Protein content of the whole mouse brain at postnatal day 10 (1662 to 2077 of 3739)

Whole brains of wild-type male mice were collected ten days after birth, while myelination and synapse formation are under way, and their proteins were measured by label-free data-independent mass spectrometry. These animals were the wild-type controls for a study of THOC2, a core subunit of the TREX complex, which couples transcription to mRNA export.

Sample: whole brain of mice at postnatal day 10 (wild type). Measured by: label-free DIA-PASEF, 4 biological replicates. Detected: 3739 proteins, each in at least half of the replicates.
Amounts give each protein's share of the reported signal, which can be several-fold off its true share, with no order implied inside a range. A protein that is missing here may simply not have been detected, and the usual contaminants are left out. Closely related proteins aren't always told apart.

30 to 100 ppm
Aacs [Q9D2R0]; Abce1 [P61222]; Abcf2 [Q99LE6]; Abhd10 [Q6PE15]; Abhd17b [Q7M759]; Acaca [Q5SWU9]; Acsl1 [P41216]; Acsl4 [Q9QUJ7]; Acyp1 [P56376].
Adcy5 [P84309]; Adgrl1 [Q80TR1]; Adissp [Q9D1K7]; Adrm1 [Q9JKV1]; Afdn [Q9QZQ1]; Afg3l2 [Q8JZQ2]; Agap2 [Q3UHD9]; Agpat1 [O35083]; Agpat3 [Q9D517].
Agpat5 [Q9D1E8]; Ahsg [P29699]; Aip [O08915]; Ak2 [Q9WTP6]; Akap5 [D3YVF0]; Akr7a2 [Q8CG76]; Aldh9a1 [Q9JLJ2]; Ank1 [Q02357]; Ank3 [G5E8K5].
Anp32e [P97822]; Ap1s1 [P61967]; Apba1 [B2RUJ5]; Aplp1 [Q03157]; Arfgef1 [G3X9K3]; Arl2 [Q9D0J4]; Armc10 [Q9D0L7]; Asah1 [Q9WV54]; Asns [Q61024].
Aspa [Q8R3P0]; Ass1 [P16460]; Astn1 [Q61137]; Atat1 [Q8K341]; Atg7 [Q9D906]; Atl2 [Q6PA06]; Avl9 [Q80U56]; Babam1 [Q3UI43]; Bag5 [Q8CI32].
Bclaf1 [Q8K019]; Blvra [Q9CY64]; Brsk2 [Q69Z98]; C2cd2l [Q80X80]; Ca4 [Q64444]; Cacnb4 [Q8R0S4]; Cacng2 [O88602]; Camk1d [Q8BW96]; Capn5 [O08688].
Carhsp1 [Q9CR86]; Cars1 [Q9ER72]; Casp3 [P70677]; Cbx3 [P23198]; Ccdc124 [Q9D8X2]; Ccdc136 [Q3TVA9]; Cdc42bpb [Q7TT50]; Cdh2 [P15116]; Cep170 [Q6A065].
Ces1c [P23953]; Chchd6 [Q91VN4]; Clip1 [Q922J3]; Clpp [O88696]; Cope [O89079]; Cops3 [O88543]; Cops4 [O88544]; Coro7 [Q9D2V7]; Cpne1 [Q8C166].
Cpne2 [P59108]; Cpsf6 [Q6NVF9]; Cryl1 [Q99KP3]; Cryz [P47199]; Csnk1a1 [Q8BK63]; Cstf2 [Q8BIQ5]; Ctnnd1 [P30999]; Ctnnd2 [O35927]; Ctsb [P10605].
Cttnbp2 [B9EJA2]; Cul2 [Q9D4H8]; Cul5 [Q9D5V5]; Daam1 [Q8BPM0]; Dag1 [Q62165]; Dap3 [Q9ER88]; Dcaf7 [P61963]; Dcakd [Q8BHC4]; Dcps [Q9DAR7].
Dctn4 [Q8CBY8]; Dcun1d1 [Q9QZ73]; Dhrs7 [Q9CXR1]; Dhrs7b [Q99J47]; Dip2b [Q3UH60]; Dis3 [Q9CSH3]; Dlgap3 [Q6PFD5]; Dnaja4 [Q9JMC3]; Dnajb2 [Q9QYI5].
Dnajb4 [Q9D832]; Dnajb6 [O54946]; Dnm2 [P39054]; Dnpep [Q9Z2W0]; Dpm1 [O70152]; Dpp10 [Q6NXK7]; Drg1 [P32233]; Dync1i2 [O88487]; Ech1 [O35459].
Eci1 [P42125]; Ecpas [Q6PDI5]; Eea1 [Q8BL66]; Efr3b [Q6ZQ18]; Eif2b2 [Q99LD9]; Eif3l [Q8QZY1]; Eif3m [Q99JX4]; Eif4b [Q8BGD9]; Eif4g3 [Q80XI3].
Elavl3 [Q60900]; Elfn2 [Q68FM6]; Elmo1 [Q8BPU7]; Emc1 [Q8C7X2]; Emc7 [Q9EP72]; Emd [O08579]; Eml2 [Q7TNG5]; Entpd2 [O55026]; Ephb2 [P54763].
Ephx2 [P34914]; Erc1 [Q99MI1]; Ermp1 [Q3UVK0]; Esyt1 [Q3U7R1]; Ethe1 [Q9DCM0]; Ewsr1 [Q61545]; Exoc4 [O35382]; Exog [Q8C163]; Ezr [P26040].
Fam177a1 [Q8BR63]; Far1 [Q922J9]; Farp1 [F8VPU2]; Fkbp1b [Q9Z2I2]; Fmn2 [Q9JL04]; G3bp1 [P97855]; Gabbr1 [Q9WV18]; Gak [Q99KY4]; Galk1 [Q9R0N0].
Gcdh [Q60759]; Gclc [P97494]; Gdpd1 [Q9CRY7]; Glg1 [Q61543]; Gnai3 [Q9DC51]; Gnl1 [P36916]; Gnpda1 [O88958]; GOLGA7B [Q9D428]; Golph3 [Q9CRA5].
Gpsm1 [Q6IR34]; Grcc10 [O35127]; Grin2a [P35436]; Grin2b [Q01097]; Gripap1 [Q8VD04]; Grm5 [Q3UVX5]; Gsk3a [Q2NL51]; Gsta4 [P24472]; Gstz1 [Q9WVL0].
Gtf2i [Q9ESZ8]; Gucy1b1 [O54865]; Hcn1 [O88704]; Heatr5b [Q8C547]; Hint2 [Q9D0S9]; Hip1r [Q9JKY5]; Hmgb3 [O54879]; Hmgcs1 [Q8JZK9]; Hmox2 [O70252].
Hnrnpll [Q921F4]; Hook3 [Q8BUK6]; Hsd17b11 [Q9EQ06]; Hsd17b8 [P50171]; Hsdl1 [Q8BTX9]; Htt [P42859]; Huwe1 [Q7TMY8]; Icam5 [Q60625]; Ilk [O55222].
Ipo4 [Q8VI75]; Isca2 [Q9DCB8]; Kcna2 [P63141]; Kcnd2 [Q9Z0V2]; Kcnj10 [Q9JM63]; Kctd16 [Q5DTY9]; Klc1 [O88447]; Klc2 [O88448]; Lama1 [P19137].
Lamc1 [P02468]; Lamp1 [P11438]; Lcp1 [Q61233]; Lgals1 [P16045]; Lin7c [O88952]; Llgl1 [Q80Y17]; Lpgat1 [Q91YX5]; Lrrc14 [Q8VC16]; Lsm8 [Q6ZWM4].
Lztfl1 [Q9JHQ5]; M6pr [P24668]; Maob [Q8BW75]; Map1s [Q8C052]; Map7d2 [A2AG50]; Marchf5 [Q3KNM2]; Mars1 [Q68FL6]; Mblac2 [Q8BL86]; Mccc1 [Q99MR8].
Mccc2 [Q3ULD5]; Mdp1 [Q9D967]; Me3 [Q8BMF3]; Metap2 [O08663]; Micos13 [Q8R404]; Micu3 [Q9CTY5]; Mogs [Q80UM7]; Mpp1 [P70290]; Mrps26 [Q80ZS3].
Mtarc2 [Q922Q1]; Mtnd4 [P03911]; Mtnd5 [P03921]; Mtor [Q9JLN9]; Mtx1 [P47802]; Mvd [Q99JF5]; Myh11 [O08638]; Naa15 [Q80UM3]; Naga [Q9QWR8].
Nampt [Q99KQ4]; Nckipsd [Q9ESJ4]; Ndufaf3 [Q9JKL4]; Nlgn1 [Q99K10]; Nmt1 [O70310]; Nol3 [Q9D1X0]; Nop56 [Q9D6Z1]; Nop58 [Q6DFW4]; Nptxr [Q99J85].
Nqo2 [Q9JI75]; Nup62 [Q63850]; Osbpl10 [S4R1M9]; Osbpl1a [Q91XL9]; Pak2 [Q8CIN4]; Pcbp3 [P57722]; Pck2 [Q8BH04]; Pcsk2 [P21661]; Pdcd6ip [Q9WU78].
Pde4d [Q01063]; Pdk2 [Q9JK42]; Pdlim5 [Q8CI51]; Pef1 [Q8BFY6]; Penk [P22005]; Pfdn1 [Q9CWM4]; Pgm3 [Q9CYR6]; Pi4ka [E9Q3L2]; Pigo [Q9JJI6].
Plaa [P27612]; Pllp [Q9DCU2]; Plppr3 [Q7TPB0]; Pmpca [Q9DC61]; Pomgnt2 [Q8BW41]; Pon2 [Q62086]; Ppm1b [P36993]; Ppp1r1a [Q9ERT9]; Ppp1r2 [Q9DCL8].
Ppp2r5a [Q6PD03]; Ppp2r5b [Q6PD28]; Ppp2r5c [Q60996]; Prpsap1 [Q9D0M1]; Psmd9 [Q9CR00]; Psmf1 [Q8BHL8]; Ptbp1 [P17225]; Ptk2b [Q9QVP9]; Ptpra [P18052].
Ptprj [Q64455]; Pzp [Q61838]; Ester hydrolase C11orf54 homolog (Q91V76); Qars1 [Q8BML9]; Rab21 [P35282]; Rab23 [P35288]; Rab31 [Q921E2]; Rab33a [P97950]; Rab3gap2 [Q8BMG7].
Rab4b [Q91ZR1]; Rabgap1 [A2AWA9]; Rabggta [Q9JHK4]; Rabif [Q91X96]; Raly [Q64012]; Rasal1 [Q9Z268]; Rbbp4 [Q60972]; Rbm39 [Q8VH51]; Rbm8a [Q9CWZ3].
Rcn1 [Q05186]; Rdh14 [Q9ERI6]; Rer1 [Q9CQU3]; Rhot1 [Q8BG51]; Rimoc1 [Q8BR90]; Rmdn1 [Q9DCV4]; Rnh1 [Q91VI7]; Rock2 [P70336]; Rpl36 [P47964].
Rps21 [Q9CQR2]; Rps6ka2 [Q9WUT3]; RtcA [Q9D7H3]; Rwdd1 [Q9CQK7]; Sacm1l [Q9EP69]; Sae1 [Q9R1T2]; Safb [D3YXK2]; Sarm1 [Q6PDS3]; Scai [Q8C8N2].
Scamp3 [O35609]; Scarb2 [O35114]; Scrn3 [Q3TMH2]; Sec11a [Q9R0P6]; Sec13 [Q9D1M0]; Sec14l2 [Q99J08]; Sec31a [Q3UPL0]; Selenot [P62342]; Serpinb6 [Q60854].
Setd3 [Q91WC0]; Sf3b1 [Q99NB9]; Sf3b6 [P59708]; Sgtb [Q8VD33]; Slc12a2 [P55012]; Slc12a9 [Q99MR3]; Slc27a4 [Q91VE0]; Slc30a1 [Q60738]; Slc30a3 [P97441].
Slc44a1 [Q6X893]; Slc7a5 [Q9Z127]; Smarce1 [O54941]; Sms [P97355]; Snph [Q80U23]; Snrnp200 [Q6P4T2]; Snrpa1 [P57784]; Snrpb2 [Q9CQI7]; Snrpd1 [P62315].
Snx27 [Q3UHD6]; Snx30 [Q8CE50]; Snx4 [Q91YJ2]; Snx6 [Q6P8X1]; Sorbs1 [Q62417]; Spcs2 [Q9CYN2]; Spryd4 [Q91WK1]; Srgap2 [Q91Z67]; Sri [Q6P069].
Srp68 [Q8BMA6]; Srpk2 [O54781]; Ssr4 [Q62186]; Stim1 [P70302]; Stmn2 [P55821]; Strn [O55106]; Strn3 [Q9ERG2]; Stub1 [Q9WUD1]; Stx6 [Q9JKK1].
Stxbp5 [Q8K400]; Suclg2 [Q9Z2I8]; Surf4 [Q64310]; Tbcel [Q8C5W3]; Tecpr1 [Q80VP0]; Tenm4 [Q3UHK6]; Tfam [P40630]; Tigar [Q8BZA9]; Timm10b [Q9WV96].
Timm29 [Q8BGX2]; Timm8a1 [Q9WVA2]; Timmdc1 [Q8BUY5]; Tjp2 [Q9Z0U1]; Tm9sf2 [P58021]; Tmed2 [Q9R0Q3]; Tmed4 [Q8R1V4]; Tmem126a [Q9D8Y1]; Tmx1 [Q8VBT0].
Tom1 [O88746]; Top1 [Q04750]; Top2b [Q64511]; Tra2a [Q6PFR5]; Trap1 [Q9CQN1]; Trappc2l [Q9JME7]; Trappc5 [Q9CQA1]; Trappc9 [Q3U0M1]; Trim32 [Q8CH72].
Trim9 [Q8C7M3]; Trio [Q0KL02]; Trmt112 [Q9DCG9]; Trnt1 [Q8K1J6]; Trpv2 [Q9WTR1]; Tsc22d1 [P62500]; Tsg101 [Q61187]; Tsnax [Q9QZE7]; Ttbk1 [Q6PCN3].
Ttll12 [Q3UDE2]; Tuba8 [Q9JJZ2]; Twf1 [Q91YR1]; Uba2 [Q9Z1F9]; Uba3 [Q8C878]; Uba5 [Q8VE47]; Ube2i [P63280]; Ube2l3 [P68037]; Ubfd1 [Q78JW9].
Ubl4a [P21126]; Ubtf [P25976]; Ubxn6 [Q99PL6]; Ufd1 [P70362]; Upf1 [Q9EPU0]; Usp7 [Q6A4J8]; Vcam1 [P29533]; Vcl [Q64727]; Vps28 [Q9D1C8].
Vps51 [Q3UVL4]; Vta1 [Q9CR26]; Vti1a [O89116]; Vti1b [O88384]; Vwa5a [Q99KC8]; Wbp2 [P97765]; Wdr13 [Q91V09]; Wdr77 [Q99J09]; Wfs1 [P56695].
Xrn2 [Q9DBR1]; Ybx1 [P62960].